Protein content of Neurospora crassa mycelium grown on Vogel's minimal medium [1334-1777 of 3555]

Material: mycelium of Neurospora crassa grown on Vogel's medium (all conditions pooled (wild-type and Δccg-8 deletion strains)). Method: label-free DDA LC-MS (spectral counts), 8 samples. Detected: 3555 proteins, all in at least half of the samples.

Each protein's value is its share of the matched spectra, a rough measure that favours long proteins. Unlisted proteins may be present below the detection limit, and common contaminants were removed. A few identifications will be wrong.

end-3 (Actin cytoskeleton-regulatory complex protein end-3): 0.021%; NCU08666 (HAD superfamily hydrolase): 0.021%; amph-1 (Amphiphysin-like lipid raft protein): 0.021%; NCU04317 (DUF431 domain-containing protein): 0.021%; NCU05279 (Rhodanese domain-containing protein): 0.021%; drh-15 (ATP-dependent RNA helicase mrh4, mitochondrial): 0.021%; NCU03717 (Translation initiation factor 4E): 0.021%; nuo14 (NADH dehydrogenase [ubiquinone] 1 alpha subcomplex subunit 13): 0.021%; NCU07382 (U6 snRNA-associated Sm-like protein LSm2): 0.021%; NCU02127 (methylcrotonoyl-CoA carboxylase): 0.021%; pod-5 (Polarity defective-5): 0.021%; NCU03554 (Uncharacterized protein): 0.021%; NCU02563 (Transcription elongation factor): 0.021%.
NCU05224 (Uridine kinase): 0.021%; apg-6 (Autophagy-related protein 8): 0.021%; grpe (GrpE protein homolog, mitochondrial): 0.021%; NCU08499 (GTPase-activating protein GYP5): 0.021%; NCU06530 (Palmitoyl-protein thioesterase 1): 0.021%; NCU02139 (Annexin ANXC4): 0.021%; nup-9 (Nucleoporin-9): 0.021%; NCU01218 (Chalcone isomerase domain-containing protein): 0.021%; mrpl1 (Large ribosomal subunit protein uL1m): 0.021%; NCU03023 (Phenol 2-monooxygenase): 0.021%; NCU04669 (DUF5923 domain-containing protein): 0.021%, detected in 5 of 8; NCU08217 (Signal recognition particle receptor subunit beta): 0.021%; NCU16790 (Cell division control protein 73 C-terminal domain-containing protein): 0.021%.
vsp-6 (Sorting nexin-41): 0.021%; NCU03366 (G2/M phase checkpoint control protein Sum2): 0.021%; NCU07473 (Glycosyltransferase family 28 domain-containing protein): 0.021%; NCU08382 (Peroxisomal half ABC transporter): 0.021%; NCU05881 (DUF500 and UBA/TS-N domain-containing protein): 0.021%; qcr8 (Cytochrome b-c1 complex subunit 8): 0.021%; NCU08146 (Dol-P-Man:Man(5)GlcNAc(2)-PP-Dol alpha-1,3-mannosyltransferase): 0.021%; NCU05959 (Vesicle transport V-SNARE protein VTI1): 0.021%; rnr-2 (Ribonucleoside-diphosphate reductase small chain): 0.021%; mic10 (MICOS complex subunit mic10): 0.021%; rps-26 (Small ribosomal subunit protein eS26): 0.021%; gh28-1 (endo-polygalacturonase): 0.021%; NCU08053 (ADF-H domain-containing protein): 0.021%.
NCU03607 (Threonine dehydratase catabolic): 0.021%; NCU08485 (WD repeat protein): 0.021%; NCU00864 (TIM-barrel enzyme family protein): 0.021%, detected in 7 of 8; NCU02428 (Nucleolar essential protein 1): 0.021%; mrpl8 (Large ribosomal subunit protein bL17m): 0.021%; NCU07121 (Modin): 0.021%; NCU04482 (Ecp2 effector protein domain-containing protein): 0.021%; NCU02322 (Mannose-6-phosphate isomerase): 0.021%; NCU08193 (Copper acquisition factor BIM1-like domain-containing protein): 0.02%; crf2-1 (Chromatin-remodeling ATPase INO80): 0.02%; hsp78 (Heat shock protein 78): 0.02%; dys-1 (Deoxyhypusine synthase): 0.02%; NCU07435 (Chitin biosynthesis protein CHS5): 0.02%.
NCU02808 (Nucleoporin NSP1-like C-terminal domain-containing protein): 0.02%; NCU06740 (NADH-ubiquinone reductase complex 1 MLRQ subunit): 0.02%; NCU02578 (Paired amphipathic helix protein Sin3a): 0.02%; NCU00665 (Ser/Thr protein phosphatase): 0.02%; NCU09182 (Stress responsive A/B barrel domain-containing protein): 0.02%; NCU04946 (Mitochondrial outer membrane protein OM14 C-terminal domain-containing protein): 0.02%; apg-5 (Ubiquitin-like modifier-activating enzyme atg7): 0.02%; mrpl10 (Large ribosomal subunit protein uL15m): 0.02%; NCU10258 (Transcription factor): 0.02%; NCU09975 (Multidrug resistance protein 3, variant 2): 0.02%; NCU01171 (DNA replication licensing factor MCM5): 0.02%; mrpl24 (Large ribosomal subunit protein bL28m): 0.02%; ro-4 (Actin-like protein): 0.02%.
NCU03258 (Oxysterol-binding protein): 0.02%; NCU04293 (Endoplasmic reticulum-Golgi intermediate compartment protein): 0.02%; NCU06647 (Enoyl-CoA hydratase/isomerase): 0.02%; NCU07494 (Ribosome recycling factor domain-containing protein): 0.02%; erb1 (Ribosome biogenesis protein erb1): 0.02%; NCU04837 (Mitochondrial 2-oxodicarboxylate carrier 1): 0.02%; NCU06459 (Differentiation regulator): 0.02%; NCU09438 (Translation repressor/antiviral protein Ski3): 0.02%; NCU11173 (Thiamine-phosphate pyrophosphorylase): 0.02%; nuo20.9 (NADH-ubiquinone oxidoreductase 20.9 kDa subunit): 0.02%; NCU08505 (DUF866 domain-containing protein): 0.02%; yml6 (Large ribosomal subunit protein uL4m): 0.02%; gnn (Glycogenin): 0.02%.
nuo13.4 (NADH dehydrogenase [ubiquinone] 1 alpha subcomplex subunit): 0.02%; mrpl3 (Large ribosomal subunit protein mL44): 0.02%; NCU01565 (Adhesin domain-containing protein): 0.02%; los1 (Exportin-T): 0.02%; NCU05306 (Pyridoxamine 5'-phosphate oxidase Alr4036 family FMN-binding domain-containing protein): 0.02%; pcb-4 (Probable proteasome subunit beta type-4): 0.02%; nhp-1 (Non-histone chromosomal protein 6): 0.02%; cox-6 (Cytochrome c oxidase subunit 6, mitochondrial): 0.02%; NCU03566 (Short chain dehydrogenase/reductase): 0.02%, detected in 7 of 8; NCU10273 (Hsc70 cochaperone): 0.02%; mrpl11 (Large ribosomal subunit protein uL10m): 0.02%; NCU00519 (Ribulose-phosphate 3-epimerase): 0.02%; NCU01024 (MICOS complex subunit MIC12): 0.02%.
pcb-3 (Proteasome subunit beta): 0.02%; hpt-1 (Histidine phosphotransferase-1): 0.02%; NCU06326 (Pectate lyase 1): 0.02%; mrps17 (Small ribosomal subunit protein uS17m): 0.02%; NCU07589 (Acetyltransferase): 0.02%; pcb-2 (proteasome endopeptidase complex): 0.02%; NCU05075 (Mitochondrial tricarboxylate transporter): 0.02%; nuo-12.3 (NADH-ubiquinone oxidoreductase 12 kDa subunit, mitochondrial): 0.02%; NCU09744 (Nuclear pore complex subunit): 0.02%; sfh-5 (Phosphatidylinositol transfer protein sfh-5): 0.02%; NCU02693 (C-3 sterol dehydrogenase/C-4 decarboxylase): 0.02%; NCU07539 (Isopenicillin N synthase-like Fe(2+) 2OG dioxygenase domain-containing protein): 0.019%; erv-1 (Endoplasmic reticulum vesicle protein 25): 0.019%.
NCU01889 (Tyrosine specific protein phosphatases domain-containing protein): 0.019%; NCU01219 (Glutaredoxin): 0.019%; NCU09894 (CCAAT-box-binding transcription factor): 0.019%; mrpl22 (Large ribosomal subunit protein uL22m): 0.019%; NCU02227 (Acetylornithine deacetylase): 0.019%; mek-2 (Mitogen activated protein kinase kinase 2): 0.019%; erg-1 (C-8 sterol isomerase): 0.019%; NCU07320 (Phosphatidylinositol transporter): 0.019%; al-1 (Phytoene desaturase): 0.019%, detected in 7 of 8; NCU09425 (Cellobionic acid phosphorylase): 0.019%; NCU02079 (Cyclin-dependent kinases regulatory subunit): 0.019%; des (ATP synthase subunit delta, mitochondrial): 0.019%; NCU09347 (Fructose-2,6-bisphosphatase): 0.019%.
mrpl6 (Large ribosomal subunit protein uL6m): 0.019%; NCU05136 (alpha-galactosidase): 0.019%; NCU06659 (GTP-binding protein): 0.019%; tom20 (Mitochondrial import receptor subunit tom20): 0.019%; NCU11371 (COBW domain-containing protein 1): 0.019%; NCU17030 (Heterogeneous nuclear ribonucleoprotein HRP1): 0.019%; al-2 (Bifunctional lycopene cyclase/phytoene synthase): 0.019%, detected in 7 of 8; NCU04016 (Phosphoglycerate mutase): 0.019%; NCU00316 (Peroxisomal adenine nucleotide transporter 1): 0.019%; NCU08022 (Poly(A) polymerase): 0.019%; NCU09657 (GYF domain-containing protein): 0.019%; NCU01983 (Tim44-like domain-containing protein): 0.019%; NCU02508 (Sm domain-containing protein): 0.019%.
NCU02013 (MICOS complex subunit mic19): 0.019%; pdx-4 (pyridoxal 5'-phosphate synthase): 0.019%; NCU01642 (Ras-GAP domain-containing protein): 0.019%; mrp7 (Large ribosomal subunit protein bL27m): 0.019%; mrpl7 (Large ribosomal subunit protein uL5m): 0.019%; NCU01644 (Intracellular protein transporter UsoA): 0.019%; npd-2 (2-nitropropane dioxygenase family oxidoreductase): 0.019%; NCU11259 (SAP domain-containing protein): 0.019%; NCU04642 (Adenosine deaminase): 0.019%; NCU06311 (GMP synthase): 0.019%; camk-2 (Calcium/calmodulin-dependent protein kinase type I): 0.019%; NCU06429 (Alpha-actinin): 0.019%; pef-1 (EF hand domain-containing protein): 0.019%.
rsm25 (Small ribosomal subunit protein mS23): 0.019%; NCU01503 (Pre-rRNA processing protein Tsr1): 0.019%; NCU04048 (Adenosine deaminase domain-containing protein): 0.019%; gln-2 (Glutamine synthetase): 0.019%; NCU07421 (RRM domain-containing protein): 0.019%; NCU04580 (Vacuolar protein sorting protein Vps66): 0.018%; NCU01257 (Uncharacterized protein): 0.018%; NCU03596 (CRAL/TRIO domain-containing protein): 0.018%; NCU06893 (CUE domain-containing protein): 0.018%; NCU00605 (ThiF domain-containing protein): 0.018%; mrpl16 (Large ribosomal subunit protein uL16m): 0.018%; cox-13 (Cytochrome c oxidase subunit 12, mitochondrial): 0.018%; crp-6 (Small ribosomal subunit protein eS27): 0.018%.
xyk-1 (Xylulose kinase): 0.018%, detected in 7 of 8; NCU06062 (Aerobactin siderophore biosynthesis protein iucB): 0.018%; NCU09089 (40S ribosomal protein S30): 0.018%; NCU02665 (Diacylglycerol O-acyltransferase): 0.018%; NCU07851 (Superoxide dismutase 1 copper chaperone): 0.018%; NCU04228 (Phytanoyl-CoA dioxygenase): 0.018%; xdh-1 (xanthine dehydrogenase): 0.018%; mrp20 (Large ribosomal subunit protein uL23m): 0.018%; NCU01966 (Ribosomal protein L37): 0.018%; NCU07923 (Tail specific protease domain-containing protein): 0.018%; arp-5 (Chromatin remodeling complex subunit): 0.018%; stk-28 (Protein kinase domain-containing protein): 0.018%; NCU06353 (5-formyltetrahydrofolate cyclo-ligase): 0.018%.
NCU06217 (Nucleolar protein 4): 0.018%; vsp-3 (Vacuolar-sorting protein snf7): 0.018%; ham-3 (Striatin Pro11): 0.018%; oxa-1 (Mitochondrial export translocase Oxa1): 0.018%; NCU08952 (Translation initiation factor eIF2B subunit beta): 0.018%; NCU00127 (Uncharacterized protein): 0.018%; pdx-3 (Glycerol-3-phosphate phosphatase 1): 0.018%; NCU07192 (Uncharacterized protein): 0.018%; fac-2 (F-actin-capping protein subunit beta): 0.018%; NCU03020 (IdgA domain-containing protein): 0.018%; NCU09841 (Phosphotyrosine protein phosphatase): 0.018%; NCU04003 (ERP1 protein): 0.018%; NCU00903 (Beta-flanking protein): 0.018%.
NCU04350 (chitin synthase): 0.018%; NCU00513 (Phosphotransferase enzyme family domain-containing protein): 0.018%; NCU03990 (RRM domain-containing protein): 0.018%; MCM7 (DNA replication licensing factor MCM7): 0.018%; NCU06485 (RNA polymerase I associated factor, A49-like protein): 0.018%; NCU08436 (Alpha/beta hydrolase): 0.018%; frh (FRQ-interacting RNA helicase): 0.018%; bbp-1 (Branchpoint-bridging protein): 0.018%; NCU02126 (Isovaleryl-CoA dehydrogenase): 0.018%, detected in 7 of 8; NCU03556 (Peroxisomal membrane protein Pmp47): 0.018%; NCU08030 (DNA-directed RNA polymerases I, II, and III subunit RPABC3): 0.018%; NCU03543 (Autophagy-related protein 27): 0.018%; NCU09326 (Probable beta-glucosidase btgE): 0.018%.
NCU07273 (Bet v1-like protein): 0.018%; NCU03579 (Pyridoxal phosphate homeostasis protein): 0.017%; mdv1 (Mitochondrial division protein 1): 0.017%; mrp-9 (Small ribosomal subunit protein uS9m): 0.017%; tob55 (Mitochondrial outer membrane beta-barrel protein Tob55): 0.017%; NCU09332 (Dolichyl-phosphate-mannose--protein mannosyltransferase): 0.017%; NCU03092 (Nuclear localization sequence binding protein): 0.017%; pex5 (Peroxisomal targeting signal receptor): 0.017%; NCU06726 (Nitrilase): 0.017%; NCU04645 (Altered inheritance of mitochondria protein 24, mitochondrial): 0.017%; NCU09746 (Gephyrin, variant): 0.017%; NCU05194 (DNA replication licensing factor MCM6): 0.017%; NCU01913 (Pre-mRNA splicing factor): 0.017%.
NCU06404 (GTP-binding protein): 0.017%; prd-4 (Serine/threonine-protein kinase chk2): 0.017%; NCU09013 (UPF0047 domain-containing protein): 0.017%; NCU00434 (Protein phosphatase 2C isoform beta): 0.017%; NCU03778 (Small nuclear ribonucleoprotein Sm D2): 0.017%; pro-4 (Glutamate 5-kinase): 0.017%; gh3-5 (beta-glucosidase): 0.017%; var1 (Small ribosomal subunit protein uS3m): 0.017%; un-4 (Mitochondrial import inner membrane translocase subunit tim16): 0.017%; NCU07904 (Short chain dehydrogenase/reductase): 0.017%; NCU08024 (Mannan polymerase II complex ANP1 subunit): 0.017%; NCU08960 (60S acidic ribosomal protein P1): 0.017%; NCU03888 (DUF500 and SH3 domain-containing protein): 0.017%.
PSD1 (Phosphatidylserine decarboxylase proenzyme 1, mitochondrial): 0.017%; NCU00590 (Pyridoxamine 5'-phosphate oxidase putative domain-containing protein): 0.017%; NCU02376 (Metallo-beta-lactamase domain-containing protein): 0.017%; NCU04907 (S-adenosyl-L-methionine-dependent methyltransferase): 0.017%; NCU03633 (Mevalonate kinase): 0.017%; NCU02743 (Vacuolar protein sorting protein 26): 0.017%; pp-2 (Protein arginine N-methyltransferase): 0.017%; NCU00486 (S-adenosylmethionine-dependent methyltransferase-like protein): 0.017%; NCU07042 (Alcohol dehydrogenase): 0.017%; NCU09707 (Eukaryotic translation initiation factor 3 subunit K): 0.017%; mrp4 (Small ribosomal subunit protein uS2m): 0.017%; tng (Serine/threonine-protein phosphatase): 0.017%; NCU17064 (5-nitroimidazole antibiotic resistance protein): 0.017%, detected in 7 of 8.
NCU07409 (Uncharacterized protein): 0.017%; NCU04610 (Oxysterol binding protein): 0.017%; NCU09161 (Protein DOM34 homolog): 0.017%; NCU09259 (NTF2 domain-containing protein): 0.017%; ero-1 (Endoplasmic reticulum oxidoreductin-1): 0.017%; NCU02005 (Phosphoadenosine phosphosulfate reductase): 0.017%; fmp-52 (Protein fmp-52, mitochondrial): 0.017%; NCU02597 (Amidohydrolase-related domain-containing protein): 0.017%; fyv4 (Small ribosomal subunit protein mS41): 0.017%; mde-1 (Methylthioribulose-1-phosphate dehydratase): 0.017%; NCU06112 (Glutamate decarboxylase): 0.017%; NCU11282 (Acyltransferase): 0.017%; NCU07173 (ADP-ribosylation factor 6): 0.017%.
NCU03039 (Splicing factor U2AF subunit): 0.017%; NCU02016 (Uncharacterized protein): 0.017%; NCU03302 (60S ribosomal protein L36): 0.017%; NCU05986 (Sucrase/ferredoxin domain-containing protein): 0.017%; NCU04405 (Mago nashi protein): 0.017%; NCU09545 (Methylenetetrahydrofolate reductase 2): 0.017%; NCU02540 (Meiotic expression up-regulated protein 14): 0.017%; NCU04153 (Pseudouridine synthase): 0.017%; NCU02610 (Dynein light chain): 0.017%; B23L21.190 (Probable cytochrome b5): 0.017%; NCU06369 (Oxidoreductase): 0.017%; NCU09174 (G domain-containing protein): 0.017%, detected in 4 of 8; NCU06029 (Pantetheine-phosphate adenylyltransferase family protein): 0.017%.
NCU06446 (Uncharacterized protein): 0.017%, detected in 7 of 8; NCU06303 (Alcohol dehydrogenase): 0.016%; NCU04007 (Nuclear pore complex subunit Nup133): 0.016%; mhr1 (Large ribosomal subunit protein mL67): 0.016%; NCU08094 (Dihydrofolate reductase): 0.016%; NCU07773 (dTMP kinase): 0.016%; NCU09710 (Prenylcysteine lyase): 0.016%; NCU02967 (Ankyrin repeat domain-containing protein): 0.016%; NCU08663 (60S ribosomal export protein NMD3): 0.016%; NCU08380 (Plasma membrane phosphatase required for sodium stress response): 0.016%; NCU04454 (Mannosyltransferase): 0.016%; NCU03981 (Elongation factor Tu GTP binding domain-containing protein): 0.016%; NCU00232 (ribonuclease Z): 0.016%.
mrt4 (Ribosome assembly factor mrt4): 0.016%; NCU04826 (ELK domain-containing protein): 0.016%; NCU04783 (EH domain binding protein epsin 2): 0.016%; exo70 (Exocyst complex protein exo70): 0.016%; NCU07884 (Mitochondrial oxaloacetate transporter): 0.016%; stk-52 (Serine/threonine-protein kinase RIO1): 0.016%; NCU09249 (Prefoldin subunit 2): 0.016%; NCU02899 (Maintenance of telomere capping protein 1): 0.016%; lea-1 (U2 small nuclear ribonucleoprotein A'): 0.016%; NCU02291 (Glutaryl-CoA dehydrogenase): 0.016%; NCU00295 (DUF1760-domain-containing protein): 0.016%; NCU01118 (SGS-domain-containing protein): 0.016%; NCU10053 (thymidylate synthase): 0.016%.
ckb-1 (Casein kinase II subunit beta-1): 0.016%; NCU06153 (Monooxygenase): 0.016%, detected in 5 of 8; NCU04086 (Hydrolase): 0.016%; NCU00965 (Signal peptidase complex subunit 2): 0.016%; NCU05832 (S-adenosyl-L-methionine-dependent methyltransferase): 0.016%; ras-1 (Protein ras-1): 0.016%; pex1 (Peroxisomal ATPase PEX1): 0.016%; nde-1 (Mitochondrial NADH dehydrogenase): 0.016%, detected in 7 of 8; NCU02244 (C2 domain-containing protein): 0.016%; chol-2 (Phosphatidyl-N-methylethanolamine N-methyltransferase): 0.016%; NCU03781 (CobW domain-containing protein): 0.016%; lia1 (Deoxyhypusine hydroxylase): 0.016%; NCU06688 (F-box domain-containing protein): 0.016%.
nuo10.6 (NADH:ubiquinone oxidoreductase 10.6kD subunit): 0.016%; NCU16822 (Inhibitor I9 domain-containing protein): 0.016%; NCU08421 (Small-subunit processome Utp12 domain-containing protein): 0.016%; NCU02539 (DNA helicase): 0.016%; inh1 (F(1)-ATPase inhibitor IF(1), mitochondrial): 0.016%; NCU01659 (DDENN domain-containing protein, variant 1): 0.016%, detected in 7 of 8; mrpl33 (Large ribosomal subunit protein uL30m): 0.016%; cef-1 (Pre-mRNA-splicing factor cef-1): 0.016%; NCU04273 (RNA-binding protein): 0.016%; hat-1 (Histone acetyltransferase type B catalytic subunit): 0.016%; NCU01487 (Uncharacterized protein): 0.016%; NCU06777 (Syntaxin): 0.016%; NCU03625 (Small nuclear ribonucleoprotein Sm D3): 0.016%.
NCU11348 (NADH dehydrogenase [ubiquinone] 1 beta subcomplex subunit 7): 0.016%; NCU04176 (Elongator complex protein 2): 0.016%; utr4 (Enolase-phosphatase E1): 0.016%; B2O8.190 (Probable small nuclear ribonucleoprotein F): 0.016%; mpp (Mitochondrial-processing peptidase subunit alpha): 0.016%; NCU08568 (ADP-ribose pyrophosphatase): 0.016%; NCU02966 (Pre-mRNA-splicing factor PRP46): 0.016%; NCU08402 (Zinc-binding alcohol dehydrogenase): 0.016%; neg-1 (Endo-1,6-beta-D-glucanase): 0.016%, detected in 6 of 8; NCU01486 (Elongator complex protein 1): 0.016%; NCU00687 (Pal1-domain-containing protein): 0.016%; NCU02098 (G/U mismatch-specific DNA glycosylase): 0.016%, detected in 7 of 8; NCU04480 (Steroid 5-alpha reductase C-terminal domain-containing protein): 0.016%, detected in 7 of 8.
NCU09513 (GTP-binding protein 1): 0.015%; NCU04481 (Mitochondrial ATPase): 0.015%; NCU01161 (Actin polymerization protein Bzz1): 0.015%; NCU06875 (Mog1p/PsbP-like protein): 0.015%; NCU07495 (Sphingolipid long chain base-responsive protein LSP1): 0.015%; NCU04009 (Exosome complex exonuclease Rrp4): 0.015%; con-8 (Conidiation-specific protein 8): 0.015%, detected in 6 of 8; NCU02477 (Ribosome biogenesis protein Sqt1): 0.015%; NCU05542 (Xanthine phosphoribosyltransferase 1): 0.015%; rpn-10 (26S proteasome regulatory subunit S5A): 0.015%; NCU08903 (H/ACA ribonucleoprotein complex subunit NOP10): 0.015%; NCU09097 (Helicase-like protein): 0.015%, detected in 6 of 8; NCU08678 (Translation machinery-associated protein 20): 0.015%.
B8G12.220 (Extracellular metalloprotease NCU07200): 0.015%; NCU04466 (Cyanamide hydratase): 0.015%; NCU02385 (THUMP domain-containing protein): 0.015%; NCU06556 (Thioredoxin II): 0.015%; NCU02906 (Malic enzyme): 0.015%, detected in 4 of 8; NCU08356 (Acetamidase): 0.015%; NCU04855 (C2HC5 finger protein): 0.015%, detected in 6 of 8; mig-10 (Short chain dehydrogenase/reductase, variant 3): 0.015%; NCU16396 (Protoporphyrinogen oxidase): 0.015%; NCU03572 (SWI-SNF complex subunit): 0.015%; NCU09499 (Uncharacterized protein): 0.015%; NCU06201 (Cell wall biogenesis protein Ecm15): 0.015%; NCU02097 (Short chain dehydrogenase): 0.015%, detected in 7 of 8.
NCU07010 (Inositol hexakisphosphate and diphosphoinositol-pentakisphosphate kinase): 0.015%; NCU06587 (Mitochondrial fission process protein 1): 0.015%; wsc (Woronin sorting complex protein): 0.015%; NCU07942 (Uncharacterized protein): 0.015%; hh3 (Histone H3): 0.015%; NCU08339 (Endosomal P24B protein): 0.015%; NCU05050 (2-hydroxyacid dehydrogenase): 0.015%; NCU01822 (Vacuolar protein sorting-associated protein 29): 0.015%; grg-1 (Glucose-repressible gene protein): 0.015%; scon-3 (E3 ubiquitin ligase complex SCF subunit scon-3): 0.015%; mrpl9 (Large ribosomal subunit protein uL3m): 0.015%; NCU06767 (Replication factor C subunit 1): 0.015%; NCU01501 (peptidyl-tRNA hydrolase): 0.015%.
9G6.250 (Vacuolar membrane protease): 0.015%; NCU00240 (Amidase domain-containing protein): 0.015%; NCU02281 (ubiquitinyl hydrolase 1): 0.015%; NCU07661 (SigF-like NTF2-like domain-containing protein): 0.015%, detected in 7 of 8; NCU06101 (Casein kinase substrate phosphoprotein PP28 domain-containing protein): 0.015%, detected in 7 of 8; NCU00236 (Flavoprotein oxygenase): 0.015%; NCU07011 (WD repeat containing protein 36): 0.015%; NCU03367 (Nulp1-pending protein): 0.015%; kyn-2 (Kynureninase 2): 0.015%; pet123 (Small ribosomal subunit protein mS26): 0.015%; NCU06091 (Vacuolar protein sorting-associated protein 74): 0.015%; NCU05716 (Defective in cullin neddylation protein): 0.015%; NCU03526 (Ubiquitin-activating enzyme E1 3): 0.015%.
mic-33 (Putative mitochondrial 2-oxoglutarate/malate carrier protein): 0.015%; NCU08385 (Protein phosphatase PP1 regulatory subunit sds22): 0.014%; NCU07590 (Ser/Thr protein phosphatase): 0.014%; NCU09534 (Glutathione peroxidase): 0.014%; NCU05983 (3,4-dihydroxy-2-butanone 4-phosphate synthase): 0.014%; NCU04090 (Niemann-Pick C1 protein): 0.014%; NCU07120 (DUF1264 domain-containing protein): 0.014%; vps27 (Vacuolar protein sorting-associated protein 27): 0.014%; NCU00681 (GTPase activating protein): 0.014%; NCU02423 (Mitoferrin-1): 0.014%; NCU09663 (Axe2): 0.014%; mrp49 (Large ribosomal subunit protein mL61): 0.014%; NCU02004 (phosphoserine phosphatase): 0.014%.
NCU02148 (Triacylglycerol lipase): 0.014%; NCU04430 (Peptide hydrolase): 0.014%, detected in 6 of 8; NCU10029 (peptide-methionine (S)-S-oxide reductase): 0.014%; NCU11237 (PRA1 family protein): 0.014%; NCU02090 (adenine phosphoribosyltransferase): 0.014%; NCU07528 (tRNA pseudouridine synthase 1): 0.014%; NCU04594 (4-carboxymuconolactone decarboxylase): 0.014%; NCU00650 (Wdr1p): 0.014%; NCU01331 (13 kDa ribonucleoprotein-associated protein): 0.014%; nuo18.4 (NADH:ubiquinone oxidoreductase 18.4kD subunit): 0.014%; NCU10715 (Oxysterol binding protein): 0.014%; uvs-5 (GTPase FZO1): 0.014%; NCU02360 (Transmembrane protein UsgS): 0.014%.
NCU04130 (Acylase ACY 1): 0.014%; NCU00591 (Methylcrotonoyl-CoA carboxylase subunit alpha): 0.014%, detected in 5 of 8; NCU01782 (Ras guanyl-nucleotide exchange factor RasGEF): 0.014%; NCU09243 (t-SNARE coiled-coil homology domain-containing protein): 0.014%; NCU01758 (Selenoprotein O): 0.014%; NCU07878 (RRM domain-containing protein): 0.014%; NCU07002 (THO complex subunit 2): 0.014%; oct-1 (Mitochondrial intermediate peptidase): 0.014%; NCU06332 (Alpha/beta hydrolase): 0.014%, detected in 7 of 8; rcm-1 (RCM-1): 0.014%; NCU00891 (D-xylulose reductase): 0.014%; NCU05521 (Protein YOP1): 0.014%; EFM5 (Protein-lysine N-methyltransferase EFM5): 0.014%.
fmn1 (Riboflavin kinase): 0.014%; dbp-9 (ATP-dependent RNA helicase dbp-9): 0.014%; acw-2 (Anchored cell wall protein 2): 0.014%; met-2 (Cystathionine beta-lyase): 0.014%; B20D17.150 (Inosine triphosphate pyrophosphatase): 0.014%; NCU05277 (Uncharacterized protein): 0.014%, detected in 4 of 8; cys-16 (Cystathionine gamma-lyase): 0.014%; casA (Metacaspase-1A): 0.014%; hgt-1 (MFS monosaccharide transporter): 0.014%; met-5 (Homoserine O-acetyltransferase): 0.014%; NCU04832 (2-dehydropantoate 2-reductase): 0.014%; csn-3 (COP9 signalosome complex subunit 3): 0.014%; NCU07757 (Transcription initiation factor TFIID complex 60 kDa subunit): 0.014%.
NCU00707 (RRM domain-containing protein): 0.014%; mig-2 (NADPH dehydrogenase): 0.014%; NCU01745 (SPX domain-containing protein): 0.014%; NCU02056 (Salicylaldehyde dehydrogenase): 0.014%; NCU00372 (DUF2428 domain-containing protein): 0.014%; NCU01636 (Glutathione S-transferase kappa): 0.014%; alf1 (Tubulin-folding cofactor B): 0.014%; thr-4 (homoserine kinase): 0.014%; vma-10 (V-type proton ATPase subunit G): 0.014%; NCU09283 (Acetyltransferase): 0.014%; NCU04327 (DNA replication licensing factor MCM2): 0.014%; NCU08379 (Protein transport protein Sec61 subunit beta): 0.014%; NCU03799 (Pre-mRNA-processing protein 45): 0.014%.
NCU04655 (Phospholipase/carboxylesterase/thioesterase domain-containing protein): 0.014%; snx-3 (Sorting nexin-3): 0.014%.